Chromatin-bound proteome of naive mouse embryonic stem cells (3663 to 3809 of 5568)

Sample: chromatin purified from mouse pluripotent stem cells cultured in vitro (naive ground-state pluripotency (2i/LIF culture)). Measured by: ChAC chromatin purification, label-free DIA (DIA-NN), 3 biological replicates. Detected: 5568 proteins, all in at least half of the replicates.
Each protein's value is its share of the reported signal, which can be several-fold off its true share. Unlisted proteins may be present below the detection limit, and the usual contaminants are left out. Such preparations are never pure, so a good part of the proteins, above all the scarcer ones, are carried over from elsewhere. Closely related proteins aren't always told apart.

3663. Rab39b — 4 ppm
3664. Ube3a — 4 ppm
3665. Yif1b — 4 ppm
3666. Ppp4r2 — 4 ppm
3667. Eno2 — 4 ppm
3668. Ly75 — 4 ppm
3669. Rmnd1 — 4 ppm
3670. Ttc23 — 4 ppm
3671. Appl1 — 4 ppm
3672. Ak4 — 4 ppm
3673. Spag5 — 4 ppm
3674. Mrps35 — 4 ppm
3675. Fam162a — 4 ppm
3676. Rfx7 — 4 ppm
3677. Nsfl1c — 4 ppm
3678. Mccc1 — 4 ppm
3679. Dlgap3 — 4 ppm
3680. Tubgcp6 — 4 ppm
3681. Ulk1 — 4 ppm
3682. Ogfr — 4 ppm
3683. Cdc20 — 3.9 ppm
3684. Znf451 — 3.9 ppm
3685. Hbs1l — 3.9 ppm
3686. Gapvd1 — 3.9 ppm
3687. Emc4 — 3.9 ppm
3688. Crk — 3.9 ppm
3689. Armcx2 — 3.9 ppm
3690. Tex14 — 3.9 ppm
3691. Cox6c — 3.9 ppm
3692. Zfp825 — 3.9 ppm
3693. Fam193a — 3.9 ppm
3694. Dapk1 — 3.9 ppm
3695. Zcchc17 — 3.9 ppm
3696. Gli2 — 3.9 ppm
3697. Alg3 — 3.9 ppm
3698. Gemin6 — 3.9 ppm
3699. Uimc1 — 3.9 ppm
3700. Psme3 — 3.9 ppm
3701. Kif1a — 3.9 ppm
3702. Pbdc1 — 3.9 ppm
3703. Gpx7 — 3.9 ppm
3704. Nptn — 3.9 ppm
3705. Ccsap — 3.9 ppm
3706. Sox13 — 3.9 ppm
3707. Letm1 — 3.9 ppm
3708. Mageh1 — 3.9 ppm
3709. Zfp1 — 3.9 ppm
3710. Adk — 3.9 ppm
3711. Tdp1 — 3.9 ppm
3712. Sorbs1 — 3.9 ppm
3713. Mier1 — 3.9 ppm
3714. Tmx1 — 3.9 ppm
3715. Map2k4 — 3.9 ppm
3716. Nr2c2 — 3.9 ppm
3717. Pdhx — 3.9 ppm
3718. Kirrel1 — 3.9 ppm
3719. Slc12a4 — 3.9 ppm
3720. Polr3f — 3.9 ppm
3721. Tbcel — 3.9 ppm
3722. Pithd1 — 3.8 ppm
3723. Slc35f2 — 3.8 ppm
3724. Trim13 — 3.8 ppm
3725. Foxp1 — 3.8 ppm
3726. Mtap — 3.8 ppm
3727. Abcb7 — 3.8 ppm
3728. Phax — 3.8 ppm
3729. Lmf2 — 3.8 ppm
3730. Pls3 — 3.8 ppm
3731. Auts2 — 3.8 ppm
3732. Ltv1 — 3.8 ppm
3733. Stx18 — 3.8 ppm
3734. Gcat — 3.8 ppm
3735. Gins3 — 3.8 ppm
3736. Pdcd6ip — 3.8 ppm
3737. Kidins220 — 3.8 ppm
3738. Mrpl48 — 3.8 ppm
3739. Usp16 — 3.8 ppm
3740. Cep78 — 3.8 ppm
3741. Fndc3b — 3.8 ppm
3742. Nans — 3.8 ppm
3743. Hccs — 3.8 ppm
3744. 4933427D14Rik — 3.8 ppm
3745. Cops6 — 3.8 ppm
3746. Rab27a — 3.8 ppm
3747. Dtx3 — 3.8 ppm
3748. Gli3 — 3.8 ppm
3749. Ube4b — 3.8 ppm
3750. Nodal — 3.8 ppm
3751. Ndufs2 — 3.8 ppm
3752. Mrps7 — 3.8 ppm
3753. Golga4 — 3.8 ppm
3754. Prune1 — 3.8 ppm
3755. Zdhhc5 — 3.8 ppm
3756. Tp53bp2 — 3.8 ppm
3757. Raf1 — 3.7 ppm
3758. Otub1 — 3.7 ppm
3759. Ctdnep1 — 3.7 ppm
3760. Osgep — 3.7 ppm
3761. Ctdp1 — 3.7 ppm
3762. Prkci — 3.7 ppm
3763. Dnajb5 — 3.7 ppm
3764. Padi4 — 3.7 ppm
3765. Nubp1 — 3.7 ppm
3766. Heatr5b — 3.7 ppm
3767. Knstrn — 3.7 ppm
3768. Adi1 — 3.7 ppm
3769. Tmem245 — 3.7 ppm
3770. Rb1 — 3.7 ppm
3771. Bag3 — 3.7 ppm
3772. Dpp9 — 3.7 ppm
3773. Cpap — 3.7 ppm
3774. Zfp407 — 3.7 ppm
3775. Slc12a7 — 3.7 ppm
3776. Vps41 — 3.7 ppm
3777. Hmg20b — 3.7 ppm
3778. Piezo1 — 3.7 ppm
3779. Map1b — 3.7 ppm
3780. Csnk1g1 — 3.7 ppm
3781. Mcat — 3.7 ppm
3782. Stxbp3 — 3.7 ppm
3783. Lsm11 — 3.7 ppm
3784. Vbp1 — 3.7 ppm
3785. Spryd4 — 3.7 ppm
3786. Ccdc141 — 3.7 ppm
3787. Tmem165 — 3.7 ppm
3788. Oip5 — 3.7 ppm
3789. Samd4b — 3.7 ppm
3790. Tmem205 — 3.6 ppm
3791. Plxnb2 — 3.6 ppm
3792. Exd2 — 3.6 ppm
3793. Vps13c — 3.6 ppm
3794. Dars2 — 3.6 ppm
3795. Dpp3 — 3.6 ppm
3796. Nipsnap2 — 3.6 ppm
3797. Thop1 — 3.6 ppm
3798. Prpf18 — 3.6 ppm
3799. Thada — 3.6 ppm
3800. Caap1 — 3.6 ppm
3801. Ptpa — 3.6 ppm
3802. Zbtb34 — 3.6 ppm
3803. Smg8 — 3.6 ppm
3804. Zc2hc1a — 3.6 ppm
3805. Cic — 3.6 ppm
3806. Trmu — 3.6 ppm
3807. Cdk4 — 3.6 ppm
3808. Ergic3 — 3.6 ppm
3809. 2410002F23Rik — 3.6 ppm